# PFDN1, Uncharacterized protein in Gallus gallus [F1NDS5]

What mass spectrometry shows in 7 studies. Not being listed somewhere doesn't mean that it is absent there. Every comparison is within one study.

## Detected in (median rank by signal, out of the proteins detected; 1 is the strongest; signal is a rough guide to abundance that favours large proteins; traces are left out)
embryonic fibroblasts — no. 410 of 2300 (1 study)
DT40 cells — no. 850 of 6100 (1 study)
chondrogenic micromass culture — no. 900 of 5900 (1 study)
skeletal muscle — no. 420 of 1000 (1 study)
brain — no. 1500 of 6300 (1 study)
liver — no. 2100 of 5300 (1 study)
midbrain — no. 3900 of 5800 (1 study)

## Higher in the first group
day 15 vs day 1 of chondrogenic culture — chondrogenic micromass cultures from chicken embryonic limb bud chondroprogenitor cells — 1.8-fold (n=3)